Title: Rbsn, Rabenosyn-5, Mus musculus

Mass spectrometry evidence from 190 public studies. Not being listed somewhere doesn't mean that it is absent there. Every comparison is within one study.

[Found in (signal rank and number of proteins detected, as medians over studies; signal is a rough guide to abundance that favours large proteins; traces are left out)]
- fetal liver HSPCs: rank 650 of 3800 (1 study)
- muscle-tendon junction: rank 820 of 3400 (1 study)
- tendon: rank 1300 of 3600 (1 study)
- cortical GFP-negative cells: rank 1500 of 4700 (1 study)
- liver sinusoidal endothelial cells: rank 2000 of 6500 (1 study)
- skeletal muscle: rank 2100 of 5900 (2 studies, 820 to 3300)
- glomeruli: rank 3100 of 9700 (1 study)
- kidney glomerulus: rank 2900 of 8800 (1 study)
- midbrain: rank 2300 of 5100 (1 study)
- liver endothelial cells: rank 2000 of 4100 (1 study)
- kidney tubules: rank 2600 of 6600 (1 study)
- cortical neurons: rank 2600 of 6000 (5 studies, 2000 to 3700)
- reticulocytes: rank 1800 of 2700 (1 study)
- striatum: rank 2800 of 6500 (5 studies, 2100 to 3900)
- Th2 cells: rank 3000 of 7200 (1 study)
- embryonic cerebral cortex: rank 2800 of 6200 (2 studies, 2100 to 3500)
- pancreas: rank 3200 of 7900 (1 study)
- podocytes: rank 3100 of 7400 (1 study)
- forebrain: rank 3200 of 7600 (1 study)
- cerebral cortex: rank 3000 of 6700 (6 studies, 2200 to 4400)
- spinal cord stem cell cultures: rank 2600 of 4900 (1 study)
- prefrontal cortex: rank 2800 of 5600 (4 studies, 2700 to 2900)
- thalamus: rank 3500 of 8800 (1 study)
- B16-F10 cells: rank 3300 of 7400 (1 study)
- ovary: rank 3200 of 6900 (2 studies, 2300 to 4000)
- left atrium: rank 2800 of 5500 (1 study)
- brain: rank 3100 of 6400 (20 studies, middle half 2500 to 3600)
- peritoneal macrophages: rank 3200 of 6800 (1 study)
- KPK cells: rank 2300 of 3700 (1 study)
- hippocampus: rank 2900 of 5500 (13 studies, middle half 2500 to 3400)
- hippocampal neurons: rank 3400 of 7300 (2 studies, 3200 to 3700)
- hypothalamus: rank 3400 of 7100 (2 studies, 2800 to 3900)
- diaphragm: rank 3100 of 6100 (1 study)
- nucleus accumbens: rank 2900 of 5400 (1 study)
- KP-1 cells: rank 2500 of 3600 (1 study)
- cerebellum: rank 3300 of 6700 (4 studies, 3200 to 3500)
- right ventricle: rank 2900 of 5100 (1 study)
- lung fibroblasts: rank 3500 of 7100 (1 study)
- embryo head: rank 3600 of 7400 (1 study)
- primary neurons: rank 4000 of 9200 (1 study)
- bone marrow-derived macrophages: rank 3700 of 8000 (2 studies, 3300 to 4200)
- fibroblasts: rank 3700 of 7900 (1 study)
- T-cell blasts: rank 2700 of 4100 (1 study)
- MIN6 cells: rank 3900 of 8300 (1 study)
- kidney: rank 4000 of 8700 (2 studies, 3900 to 4100)
- cancer-associated fibroblasts: rank 3200 of 5500 (1 study)
- mIMCD3 cells: rank 3200 of 5400 (1 study)
- left ventricle: rank 3100 of 4900 (1 study)
- pancreatic islets: rank 4100 of 8400 (3 studies, 3100 to 5200)
- liver: rank 3700 of 7100 (15 studies, middle half 3500 to 4400)
- astrocytes: rank 3700 of 6800 (2 studies, 3100 to 4300)
- B16 cells: rank 3400 of 5600 (1 study)
- IMG microglial cells: rank 4100 of 8100 (1 study)
- right atrium: rank 3400 of 5500 (2 studies, 2900 to 3800)
- ML-1 cells: rank 3800 of 7000 (1 study)
- immortalized bone marrow-derived macrophages: rank 3100 of 4400 (1 study)
- brain endothelial cells: rank 3900 of 7200 (1 study)
- paw skin: rank 3900 of 6900 (2 studies, 3100 to 4600)
- cortical neurons (Mus musculus with West Nile virus): rank 3300 of 4800 (1 study)
- Th17 cells: rank 3700 of 6000 (1 study)
- subcutaneous white adipose tissue: rank 3700 of 6100 (3 studies, 3500 to 5400)
- gonadal adipose tissue: rank 3800 of 6400 (1 study)
- embryonic fibroblasts: rank 3900 of 6800 (10 studies, middle half 3000 to 4700)
- blood myeloid cells: rank 3700 of 6000 (1 study)
- CD8+ T cells: rank 4200 of 7700 (3 studies, 3600 to 5100)
- somites: rank 4200 of 7500 (1 study)
- T cells: rank 3900 of 6500 (2 studies, 3100 to 4800)
- embryonic stem cells: rank 3700 of 5700 (7 studies, 2100 to 5300)
- B cells: rank 4300 of 7500 (1 study)
- activated splenocytes: rank 3500 of 5000 (1 study)
- retina: rank 4200 of 7300 (3 studies, 2900 to 4200)
- Hepa 1-6 cells: rank 4400 of 7800 (1 study)
- adipose tissue: rank 4000 of 6500 (1 study)
- brown adipose tissue: rank 4100 of 6600 (2 studies, 3100 to 5100)
- pluripotent stem cells: rank 4200 of 7000 (1 study)
- sciatic nerve: rank 4200 of 7000 (3 studies, 3900 to 4300)
- lymph node T cells: rank 4200 of 7000 (1 study)
- spinal cord neural stem cells: rank 3700 of 5400 (1 study)
- microglia: rank 4100 of 6700 (4 studies, 2700 to 4600)
- E0771 cells: rank 4000 of 6000 (1 study)
- cultured microglia: rank 4300 of 7000 (1 study)
- anterior presomitic mesoderm: rank 4500 of 7500 (1 study)
- spleen: rank 4200 of 6600 (3 studies, 2700 to 4500)
- spermatocytes: rank 4400 of 7000 (1 study)
- NIH-3T3 cells: rank 4400 of 6800 (1 study)
- BV-2 cells: rank 4500 of 7100 (2 studies, 4100 to 4900)
- glomerulus: rank 4200 of 6300 (3 studies, 2900 to 4900)
- subcutaneous adipose tissue: rank 5100 of 8700 (1 study)
- bone marrow: rank 4700 of 7600 (2 studies, 4300 to 5200)
- spermatogonia: rank 4700 of 7300 (1 study)
- stomach: rank 4700 of 7100 (1 study)
- visceral adipose tissue: rank 5200 of 8700 (1 study)
- intestine: rank 5000 of 7800 (2 studies, 4800 to 5200)
- colon epithelial cells: rank 5000 of 7700 (1 study)
- lung: rank 5100 of 7900 (7 studies, 3800 to 6800)
- posterior presomitic mesoderm: rank 4900 of 7400 (1 study)
- blood progenitor cells: rank 5200 of 8300 (1 study)
- large intestine: rank 5000 of 7300 (1 study)
- testis: rank 5600 of 8400 (3 studies, 3800 to 5800)

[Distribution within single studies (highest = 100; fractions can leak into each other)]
- brain 100, skeletal muscle 61, lung 57, subcutaneous white adipose tissue 54, down to heart 34
- paw skin 100, sciatic nerve 56, dorsal spinal cord 49, dorsal root ganglion 35
- fractions of neural stem cells: nucleus 100, cytosol 49, whole 48

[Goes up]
- immortalized mouse embryonic fibroblasts; Lonp1 siRNA knockdown vs non-targeting siRNA, both in Clpp knockout cells: quantified only in CLPP KO + LONP1 KD (n=3)
- sorted blood reticulocytes of mice; Maea conditional knockout (Vav1-Cre) vs wild type: 1.3× (n=2)

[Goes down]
- primary B cells from mouse lymph nodes; activated vs naive: 2.9× (n=3)
- B cells purified from lymph nodes of adult C57BL/6 mice; anti-CD40 (40 h) vs naive: 2.7× (n=3)
- B cells purified from lymph nodes of adult C57BL/6 mice; anti-IgM (40 h) vs naive: 2.3× (n=3)
- B cells purified from lymph nodes of adult C57BL/6 mice; anti-IgM + anti-CD40 (40 h) vs naive: 1.9× (n=3)
- B cells purified from lymph nodes of adult C57BL/6 mice; anti-IgM + anti-CD40 + IL-4 (40 h) vs naive: 1.7× (n=3)
- B cells purified from lymph nodes of adult C57BL/6 mice; anti-IgM + IL-4 (40 h) vs naive: 1.7× (n=3)
- EpCAM+ colonic epithelial cells sorted from distal colon of C57BL/6 mice; wild-type C. rodentium-attached cells (6 dpi) vs uninfected: 1.5× (n=3)
- EpCAM+ colonic epithelial cells sorted from distal colon of C57BL/6 mice; CRM12 C. rodentium-attached cells (6 dpi) vs uninfected: 1.4× (n=3)
- mouse embryonic fibroblasts and early iPSC colonies during reprogramming with Yamanaka factors; CYLD-deficient vs wild-type, day 3 of reprogramming: 1.9× (n=3)
- mouse embryonic stem cells (E14TG2a) differentiated towards epiblast-like cells; 48 h of epiblast-like cell induction vs untreated: 1.6× (n=4)
- mouse embryonic fibroblast (MEF) cells; osmotic stress (sucrose 450 mosm/L, 24 h) vs control medium, both Bpgm knockdown: 3.2× (n=5)
- CD11b-positive microglia isolated from cerebrum of mice; APP NL-G-F knock-in vs wild type, 12 months old: 1.7× (n=3)
- mouse RAW264.7 macrophage cells; heat stress vs control: 1.9× (n=3)
- splenic B cells from adult C57BL/6J mice; fluvastatin pre-treatment vs none, both LPS + IL-4 in cholesterol-free medium: 2× (n=4)

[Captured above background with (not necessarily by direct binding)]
- streptavidin pull-downs of biotinylated proteins from cultured mouse embryonic cortical neurons; Myc-BirA*-TRIM67 deltaRING pull-down vs Myc-BirA* alone: 2.1× (n=2)
- anti-HA lysosome immunoprecipitates from mouse Neuro-2a neuroblastoma cells; TMEM192-3xHA anti-HA LysoIP vs untagged background, cells without human APOE: 750× (n=3)

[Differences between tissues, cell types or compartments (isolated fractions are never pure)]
- Mus musculus; kidney vs brain: 1.6× lower (n=2)
- Mus musculus; liver vs brain: 1.4× lower (n=2)
- Mus musculus nuclear extract; lung vs liver, ZT10: 2.2× higher (n=3)
- mouse neural stem cells; nucleus vs whole cell input: 1.9× higher (n=4)
- mouse neural stem cells; nucleus vs cytosol: 1.8× higher (n=4)

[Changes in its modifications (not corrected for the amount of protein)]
- S210+T211+S218 phosphorylation (Q80Y56): cortex of 4-6 week-old mice; TrkC D240A;D242A knock-in vs wild type: 1.5× lower (n=4)
- S214 phosphorylation (Q80Y56): mouse embryonic stem cells (E14TG2a) differentiated towards epiblast-like cells; 30 min of epiblast-like cell induction vs untreated: quantified only in 30 min (n=4)
- S214+S218 phosphorylation (Q80Y56): cortex of 4-6 week-old mice; TrkC D240A;D242A knock-in vs wild type: 2× lower (n=4)
- S218 phosphorylation (Q80Y56): mouse Ba/F3 cells expressing FLT3-ITD with the insertion in the juxtamembrane domain; quizartinib (24 h) vs untreated: 1.7× higher (n=4)
- S221 phosphorylation (Q80Y56): mouse Ba/F3 pro-B cells expressing JAK2; ruxolitinib and EPO vs EPO alone, wild-type JAK2: quantified only in WT RUX+EPO (n=4)
- S225 phosphorylation (Q80Y56): 3T3-L1 adipocytes differentiated in culture from fibroblasts; BCNU and auranofin (2 h) vs untreated, both stimulated with insulin: 1.9× higher (n=4)
- S225 phosphorylation (Q80Y56): 3T3-L1 adipocytes differentiated in culture from fibroblasts; insulin stimulation vs no insulin, both untreated: 3× lower (n=4)
- S225 phosphorylation (Q80Y56): mouse 3T3-L1 adipocytes differentiated in culture; LY2090314 (100 nM, 20 min) vs DMSO: 8.2× lower (n=4)
- S225 phosphorylation (Q80Y56): mouse 3T3-L1 adipocytes differentiated in culture; insulin (100 nM, 10 min) vs no insulin, in control cells: 2.9× lower (n=6)
- S225 phosphorylation (Q80Y56): mouse 3T3-L1 adipocytes differentiated in culture; insulin (100 nM, 10 min) vs no insulin, in chronic insulin-treated cells: 4.7× lower (n=4)
- S225 phosphorylation (Q80Y56): mouse 3T3-L1 adipocytes differentiated in culture; insulin (100 nM, 10 min) vs no insulin, in TNF-treated cells: 2.6× lower (n=4); this study has 2 more such comparisons
- S229 and/or S232 phosphorylation (Q80Y56): mouse Ba/F3 pro-B cells expressing JAK2; JAK2 V617F vs wild-type JAK2, both untreated: quantified only in V617F untreated (n=4)
- S229 and/or S232 phosphorylation (Q80Y56): mouse Ba/F3 pro-B cells expressing JAK2; ruxolitinib and EPO vs EPO alone, wild-type JAK2: 3× higher (n=4)
- S238 phosphorylation (Q80Y56): mouse 3T3-L1 adipocytes differentiated in culture; insulin (100 nM, 10 min) vs no insulin, in control cells: 2.3× lower (n=6)
- S238 phosphorylation (Q80Y56): mouse 3T3-L1 adipocytes differentiated in culture; dexamethasone vs untreated, both insulin-stimulated: 2.7× higher (n=4)